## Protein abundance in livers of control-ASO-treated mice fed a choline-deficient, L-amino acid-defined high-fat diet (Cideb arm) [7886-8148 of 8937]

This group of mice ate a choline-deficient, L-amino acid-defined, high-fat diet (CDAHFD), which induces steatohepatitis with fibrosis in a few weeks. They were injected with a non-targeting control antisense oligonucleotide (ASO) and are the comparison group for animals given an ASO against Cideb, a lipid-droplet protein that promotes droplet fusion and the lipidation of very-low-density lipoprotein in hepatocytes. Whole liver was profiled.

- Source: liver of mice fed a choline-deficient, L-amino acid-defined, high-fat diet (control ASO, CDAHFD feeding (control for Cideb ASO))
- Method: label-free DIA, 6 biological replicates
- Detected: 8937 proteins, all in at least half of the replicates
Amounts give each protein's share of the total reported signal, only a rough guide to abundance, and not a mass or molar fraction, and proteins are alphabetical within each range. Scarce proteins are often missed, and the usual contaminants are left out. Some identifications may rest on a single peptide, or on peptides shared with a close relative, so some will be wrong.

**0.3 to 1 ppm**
- 2700097O09Rik, RIKEN cDNA 2700097O09 gene [Q6PGK3]
- Abca7, ATP-binding cassette sub-family A member 7 [Q91V24]
- Abca8a, ABC-type organic anion transporter ABCA8A [Q8K442]
- Abl1, Tyrosine-protein kinase ABL1 [P00520]
- Acss1, Acetyl-coenzyme A synthetase 2-like, mitochondrial [Q99NB1]
- Akap7, A-kinase anchor protein 7 isoform gamma [Q7TN79]
- Akt3, RAC-gamma serine/threonine-protein kinase [Q9WUA6]
- Alox5, Polyunsaturated fatty acid 5-lipoxygenase [P48999]
- Anapc10, Anaphase-promoting complex subunit 10 [Q8K2H6]
- Ankrd33b, Ankyrin repeat domain-containing protein 33B [Q3U0L2]
- Apbb2, Amyloid beta precursor protein binding family B member 2 [Q9DBR4]
- Apobec1, C->U-editing enzyme APOBEC-1 [P51908]
- Arhgap10, Rho GTPase-activating protein 10 [Q6Y5D8]
- Arl11, ADP-ribosylation factor-like protein 11 [Q6P3A9]
- Asb13, Ankyrin repeat and SOCS box protein 13 [Q8VBX0]
- Aste1, Single-strand DNA endonuclease ASTE1 [Q8BIR2]
- Atp1b2, Sodium/potassium-transporting ATPase subunit beta-2 [P14231]
- Atp5f1e, ATP synthase F(1) complex subunit epsilon, mitochondrial [P56382]
- Aurka, Aurora kinase A [P97477]
- B4galt5, Beta-1,4-galactosyltransferase 5 [Q9JMK0]
- Banp, Protein BANP [Q8VBU8]
- Bicral, BRD4-interacting chromatin-remodeling complex-associated protein-like [Q8CHH5]
- Brpf3, Bromodomain and PHD finger-containing protein 3 [B2KF05]
- Calhm2, Calcium homeostasis modulator protein 2 [Q8VEC4]
- Capn15, Calpain-15 [Q9JLG8]
- Card10, Caspase recruitment domain-containing protein 10 [P58660]
- Casp12, Caspase-12 [O08736]
- Ccdc85c, Coiled-coil domain-containing protein 85C [E9Q6B2]
- Ccnc, Cyclin-C [Q62447]
- Ccndbp1, Cyclin-D1-binding protein 1 [Q3TVC7]
- Cd72, B-cell differentiation antigen CD72 [P21855]
- Cd81, CD81 antigen [P35762]
- Cdk16, Cyclin-dependent kinase 16 [Q04735]
- Cdkn2aipnl, CDKN2AIP N-terminal-like protein [Q9D211]
- Cdyl2, Chromodomain Y-like protein 2 [Q9D5D8]
- Cep131, Centrosomal protein of 131 kDa [Q62036]
- Cfap36, Cilia- and flagella-associated protein 36 [Q8C6E0]
- Chd3, DNA helicase [B1AR17]
- Chmp4c, Charged multivesicular body protein 4c [Q9D7F7]
- Chsy3/Chsy1, Chondroitin sulfate synthase 3 [Q5DTK1]
- Ckap2, Cytoskeleton-associated protein 2 [Q3V1H1]
- Clec11a, C-type lectin domain family 11 member A [O88200]
- Clk4, Dual specificity protein kinase CLK4 [O35493]
- Cpa3, Mast cell carboxypeptidase A [P15089]
- Cry1, Cryptochrome-1 [P97784]
- Cryab, Alpha-crystallin B chain [P23927]
- Csf2ra, Granulocyte-macrophage colony-stimulating factor receptor subunit alpha [Q00941]
- Csnk1e, Casein kinase I isoform epsilon [Q9JMK2]
- Cstdc4, Cystatin domain containing 4 [B2RV77]
- Ctdspl2, CTD small phosphatase-like protein 2 [Q8BG15]
- Ctnnal1, Alpha-catulin [O88327]
- Cyp2s1, Cytochrome P450 2S1 [Q9DBX6]
- Cystm1, Cysteine-rich and transmembrane domain-containing protein 1 [Q8K353]
- Dcaf10, DDB1- and CUL4-associated factor 10 [A2AKB9]
- Dcp2, m7GpppN-mRNA hydrolase [Q9CYC6]
- Ddit4, DNA damage-inducible transcript 4 protein [Q9D3F7]
- Desi2, Deubiquitinase DESI2 [Q9D291]
- Dnajc4, DnaJ homolog subfamily C member 4 [Q9D844]
- Dnase1, Deoxyribonuclease-1 [P49183]
- Dtx2, Probable E3 ubiquitin-protein ligase DTX2 [Q8R3P2]
- Ell2, RNA polymerase II elongation factor ELL2 [Q3UKU1]
- Epc2, Enhancer of polycomb homolog 2 [Q8C0I4]
- Epcam, Epithelial cell adhesion molecule [Q99JW5]
- Ercc6, DNA excision repair protein ERCC-6 [F8VPZ5]
- Eri1, 3'-5' exoribonuclease 1 [Q7TMF2]
- Ess2, Splicing factor ESS-2 homolog [O70279]
- Exph5, Exophilin-5 [Q0VAV2]
- Extl3, Exostosin-like 3 [Q9WVL6]
- F2r, Proteinase-activated receptor 1 [P30558]
- F8, Coagulation factor VIII [Q06194]
- Fbxl17, F-box/LRR-repeat protein 17 [Q9QZN1]
- Fgd3, FYVE, RhoGEF and PH domain-containing protein 3 [O88842]
- Fgf2, Fibroblast growth factor 2 [P15655]
- Fhip2b, FHF complex subunit HOOK-interacting protein 2B [Q80YR2]
- Fign, Fidgetin [Q9ERZ6]
- Fmo3, Flavin-containing monooxygenase 3 [P97501]
- Fosl2, Fos-related antigen 2 [P47930]
- Foxj2, Forkhead box protein J2 [Q9ES18]
- Fut8, Alpha-(1,6)-fucosyltransferase [Q9WTS2]
- Gata4, Transcription factor GATA-4 [Q08369]
- Gcnt4, Beta-1,3-galactosyl-O-glycosyl-glycoprotein beta-1,6-N-acetylglucosaminyltransferase 4 [E9Q649]
- Gemin8, Gem-associated protein 8 [Q8BHE1]
- Gimap1, GTPase IMAP family member 1 [P70224]
- Gimap7, GTPase, IMAP family member 7 [Q8R379]
- Gm7694, Predicted gene 7694 [J3QNH8]
- Gmeb1, Glucocorticoid modulatory element-binding protein 1 [Q9JL60]
- Gna14, Guanine nucleotide-binding protein subunit alpha-14 [P30677]
- Gnptab, N-acetylglucosamine-1-phosphotransferase subunits alpha/beta [Q69ZN6]
- Golm2, Protein GOLM2 [Q6P2L7]
- Gon4l, GON-4-like protein [Q9DB00]
- Gon7, EKC/KEOPS complex subunit GON7 [P0C8B4]
- Gp5, Platelet glycoprotein V [O08742]
- Gpbp1, Vasculin [Q6NXH3]
- Gpc1, Glypican-1 [Q9QZF2]
- Gramd1c, Protein Aster-C [Q8CI52]
- Gramd4, GRAM domain-containing protein 4 [Q8CB44]
- Grb10, Growth factor receptor-bound protein 10 [Q60760]
- Grk5, G protein-coupled receptor kinase 5 [Q8VEB1]
- Gzf1, GDNF-inducible zinc finger protein 1 [Q4VBD9]
- Hdac4, Histone deacetylase 4 [Q6NZM9]
- Hexim2, Protein HEXIM2 [Q3TVI4]
- Hgf, Hepatocyte growth factor [Q08048]
- Hid1, Protein HID1 [Q8R1F6]
- Hmg20b, SWI/SNF-related matrix-associated actin-dependent regulator of chromatin subfamily E member 1-related [Q9Z104]
- Hmgxb4, HMG box domain containing 4 [Q80Y32]
- Hus1, Checkpoint protein HUS1 [Q8BQY8]
- Icoslg, ICOS ligand [Q9JHJ8]
- Igf2bp3, Insulin-like growth factor 2 mRNA-binding protein 3 [Q9CPN8]
- Igh-VJ558, Ig heavy chain V region 108A [P01758]
- Ighv1-74, Ig heavy chain V region 102 [P01750]
- Ighv2-9-1, Ig heavy chain V region PJ14 [P01820]
- Igkv3-5, Ig kappa chain V-III region PC 3741/TEPC 111 [P01660]
- Igkv4-57, Immunoglobulin kappa variable 4-57 [A0A0A6YYE7]
- Ikzf1, DNA-binding protein Ikaros [Q03267]
- Il13ra1, Interleukin-13 receptor subunit alpha-1 [O09030]
- Irf7, Interferon regulatory factor 7 [P70434]
- Itga2, Integrin alpha-2 [Q62469]
- Jpt1, Jupiter microtubule associated homolog 1 [P97825]
- Kansl2, KAT8 regulatory NSL complex subunit 2 [Q8BQR4]
- Kbtbd11, Kelch repeat and BTB domain-containing protein 11 [Q8BNW9]
- Kcnk5, Potassium channel TASK2 [Q9JK62]
- Kctd20, BTB/POZ domain-containing protein KCTD20 [Q8CDD8]
- Kif2c, Kinesin-like protein KIF2C [Q922S8]
- Kmt2d, Histone-lysine N-methyltransferase 2D [Q6PDK2]
- L3mbtl2, Lethal(3)malignant brain tumor-like protein 2 [P59178]
- Loxl1, Lysyl oxidase homolog 1 [P97873]
- Loxl2, Lysyl oxidase homolog 2 [P58022]
- Lrp5, Low-density lipoprotein receptor-related protein 5 [Q91VN0]
- Lrrk2, Leucine-rich repeat serine/threonine-protein kinase 2 [Q5S006]
- Ltbp1, Latent-transforming growth factor beta-binding protein 1 [Q8CG19]
- Malt1, Mucosa-associated lymphoid tissue lymphoma translocation protein 1 homolog [Q2TBA3]
- Manea, Glycoprotein endo-alpha-1,2-mannosidase [Q6NXH2]
- Matn2, Matrilin-2 [O08746]
- Mb, Myoglobin [P04247]
- Med29, Mediator of RNA polymerase II transcription subunit 29 [Q9DB91]
- Mga, MAX gene-associated protein [A2AWL7]
- Mmachc, Cyanocobalamin reductase / alkylcobalamin dealkylase [Q9CZD0]
- Mon1b, Vacuolar fusion protein MON1 homolog B [Q8BMQ8]
- Mplkip, M-phase-specific PLK1-interacting protein [Q9D011]
- Mrgbp, MRG/MORF4L-binding protein [Q9DAT2]
- Mrtfa, Myocardin-related transcription factor A [Q8K4J6]
- Msl3, MSL complex subunit 3 [Q9WVG9]
- Myo5a, Unconventional myosin-Va [Q99104]
- Nat1, Arylamine N-acetyltransferase 1 [P50294]
- Ncoa6, Nuclear receptor coactivator 6 [Q9JL19]
- Ncoa7, Nuclear receptor coactivator 7 [Q6DFV7]
- Ndst2, Bifunctional heparan sulfate N-deacetylase/N-sulfotransferase 2 [P52850]
- Ngfr, Tumor necrosis factor receptor superfamily member 16 [Q9Z0W1]
- Nhlrc1, E3 ubiquitin-protein ligase NHLRC1 [Q8BR37]
- Nhsl2, NHS-like protein 2 [B1AXH1]
- Noct, Nocturnin [O35710]
- Nprl3, GATOR1 complex protein NPRL3 [Q8VIJ8]
- Nr2c1, Nuclear receptor subfamily 2 group C member 1 [Q505F1]
- Nufip1, FMR1-interacting protein NUFIP1 [Q9QXX8]
- Nxn, Nucleoredoxin [P97346]
- Padi4, Protein-arginine deiminase type-4 [Q9Z183]
- Parp2, Poly [ADP-ribose] polymerase 2 [O88554]
- Pdxp, Chronophin [P60487]
- Pgcka1, PDCD10 and GCKIII kinases-associated protein 1 [Q99K99]
- Phf11b, PHD finger protein 11B [B4XVQ1]
- Phldb3, Pleckstrin homology like domain, family B, member 3 [E9QAF4]
- Pi16, Peptidase inhibitor 16 [Q9ET66]
- Pick1, PRKCA-binding protein [Q62083]
- Pigq, Phosphatidylinositol N-acetylglucosaminyltransferase subunit Q [Q9QYT7]
- Pirb, Paired immunoglobulin-like receptor B [P97484]
- Plekhg1, Pleckstrin homology domain containing, family G (with RhoGef domain) member 1 [A0A5F8MPP0]
- Plekhh3, Pleckstrin homology domain-containing family H member 3 [Q8VCE9]
- Pole4, DNA polymerase epsilon subunit 4 [Q9CQ36]
- Poll, DNA polymerase lambda [Q9QXE2]
- Polr2d, DNA-directed RNA polymerase II subunit RPB4 [Q9D7M8]
- Prcc, Papillary Renal Cell carcinoma (Translocation-associated) [Q9EQC8]
- Ptdss2, Phosphatidylserine synthase 2 [Q9Z1X2]
- Ptpn7, Tyrosine-protein phosphatase non-receptor type 7 [Q8BUM3]
- Q5XFZ0, UPF0711 protein C18orf21 homolog
- Q80X32, UPF0461 protein C5orf24 homolog
- Q8BGN9, Required for drug-induced death protein 1
- Q8R3Y5, Uncharacterized protein C19orf47 homolog
- Rabl2, Rab-like protein 2A [E9Q9D5]
- Rad17, Cell cycle checkpoint protein RAD17 [Q6NXW6]
- Ralgapa1, Ral GTPase-activating protein subunit alpha-1 [Q6GYP7]
- Rassf2, Ras association domain-containing protein 2 [Q8BMS9]
- Rem1, GTP-binding protein REM 1 [O35929]
- Rexo1, RNA exonuclease 1 homolog [Q7TT28]
- Rgs1, Regulator of G-protein signaling 1 [Q9JL25]
- Rgs3, Regulator of G-protein signaling 3 [Q9DC04]
- Rhbdf2, Inactive rhomboid protein 2 [Q80WQ6]
- Rit1, GTP-binding protein Rit1 [P70426]
- Rlim, E3 ubiquitin-protein ligase RLIM [Q9WTV7]
- Rnf10, E3 ubiquitin-protein ligase RNF10 [Q3UIW5]
- Rnf11, RING finger protein 11 [Q9QYK7]
- Rnf146, E3 ubiquitin-protein ligase RNF146 [Q9CZW6]
- Rnft1, E3 ubiquitin-protein ligase RNFT1 [Q9DCN7]
- Rp1l1, Retinitis pigmentosa 1-like 1 protein [Q8CGM2]
- Rrn3, RNA polymerase I-specific transcription initiation factor RRN3 [B2RS91]
- Rrp36, Ribosomal RNA processing protein 36 homolog [Q3UFY0]
- Rtkn, Rhotekin [Q8C6B2]
- Sec31b, Protein transport protein Sec31B [Q3TZ89]
- Sell, L-selectin [P18337]
- Senp1, Sentrin-specific protease 1 [P59110]
- Setx, Probable helicase senataxin [A2AKX3]
- Sgms2, Phosphatidylcholine:ceramide cholinephosphotransferase 2 [Q9D4B1]
- Sh2b2, SH2B adapter protein 2 [Q9JID9]
- Siglec12, Sialic acid-binding Ig-like lectin 12 [Q91Y57]
- Sin3b, Paired amphipathic helix protein Sin3b [Q62141]
- Slc15a3, Solute carrier family 15 member 3 [Q8BPX9]
- Slc17a5, Sialin [Q8BN82]
- Slc25a39, Mitochondrial glutathione transporter SLC25A39 [Q9D8K8]
- Slc5a6, Sodium-dependent multivitamin transporter [Q5U4D8]
- Smpdl3b, Acid sphingomyelinase-like phosphodiesterase 3b [P58242]
- Snrnp35, U11/U12 small nuclear ribonucleoprotein 35 kDa protein [Q9D384]
- Spidr, DNA repair-scaffolding protein [Q8BGX7]
- St14, Suppressor of tumorigenicity 14 protein homolog [P56677]
- Ston2, Stonin-2 [Q8BZ60]
- Suco, SUN domain-containing ossification factor [Q8C341]
- Syn1, Synapsin-1 [O88935]
- Tada1, Transcriptional adapter 1 [Q99LM9]
- Taf3, Transcription initiation factor TFIID subunit 3 [Q5HZG4]
- Tatdn3, Putative deoxyribonuclease TATDN3 [Q3U1C6]
- Tbc1d12, TBC1 domain family member 12 [Q6A039]
- Tcf20, Transcription factor 20 [Q9EPQ8]
- Tepsin, AP-4 complex accessory subunit Tepsin [Q3U3N6]
- Tfb2m, Dimethyladenosine transferase 2, mitochondrial [Q3TL26]
- Tfpt, TCF3 fusion partner homolog [Q3U1J1]
- Tlr13, Toll-like receptor 13 [Q6R5N8]
- Tm2d2, TM2 domain-containing protein 2 [Q8R0I4]
- Tmcc3, Transmembrane and coiled-coil domain protein 3 [Q8R310]
- Tmem132e, Transmembrane protein 132E [Q6IEE6]
- Tnfrsf1b, Tumor necrosis factor receptor superfamily member 1B [P25119]
- Tp53inp2, Tumor protein p53-inducible nuclear protein 2 [Q8CFU8]
- Tppp3, Tubulin polymerization-promoting protein family member 3 [Q9CRB6]
- Traf3, TNF receptor-associated factor 3 [Q60803]
- Trappc14, Trafficking protein particle complex subunit 14 [Q3UTZ3]
- Trdmt1, tRNA (cytosine(38)-C(5))-methyltransferase [O55055]
- Trim23, E3 ubiquitin-protein ligase TRIM23 [Q8BGX0]
- Trmt44, Probable tRNA (uracil-O(2)-)-methyltransferase [Q9D2Q2]
- Ttc14, Tetratricopeptide repeat protein 14 [Q9CSP9]
- Tusc3, Dolichyl-diphosphooligosaccharide--protein glycosyltransferase subunit TUSC3 [Q8BTV1]
- Txndc9, Thioredoxin domain-containing protein 9 [Q9CQ79]
- Txnl4b, Thioredoxin-like protein 4B [Q8BUH1]
- Upf3a, UPF3 regulator of nonsense transcripts homolog A (Yeast) [Q3ULJ3]
- Usp12, Ubiquitin carboxyl-terminal hydrolase 12 [Q9D9M2]
- Usp28, Ubiquitin carboxyl-terminal hydrolase 28 [Q5I043]
- Vwce, von Willebrand factor C and EGF domain-containing protein [Q3U515]
- Wbp1l, WW domain binding protein 1-like [Q8BGW2]
- Wdr47, WD repeat-containing protein 47 [Q8CGF6]
- Wdr62, WD repeat-containing protein 62 [Q3U3T8]
- Wrn, Bifunctional 3'-5' exonuclease/ATP-dependent helicase WRN [O09053]
- Xk, Endoplasmic reticulum membrane adapter protein XK [Q9QXY7]
- Yju2b, Probable splicing factor YJU2B [Q9D516]
- Zbed6, Zinc finger BED domain-containing protein 6 [D2EAC2]
- Zcchc9, Zinc finger CCHC domain-containing protein 9 [Q8R1J3]
- Zfp28/Znf18/Znf235/…, Zinc finger protein 28 [P10078]
- Zfp36l2, mRNA decay activator protein ZFP36L2 [P23949]
- Zfp809, Zinc finger protein 809 [G3X9G7]
- Zfp825, Zinc finger protein 825 [A0A1Y7VK00]
- Zmiz2, Zinc finger MIZ domain-containing protein 2 [Q8CIE2]
- Zmym3, Zinc finger MYM-type protein 3 [Q9JLM4]
- Znf276, Zinc finger protein 276 [Q8CE64]
- Znf385b, Zinc finger protein 385B [Q8BXJ8]
- Znf654, Zinc finger protein 654 [Q9DAU9]
- Znf691, Zinc finger protein 691 [Q3TDE8]
- Znf865, Zinc finger protein 865 [Q3U3I9]
- Zrsr2-ps1, U2 small nuclear ribonucleoprotein auxiliary factor 35 kDa subunit-related protein 2-like [Q64707]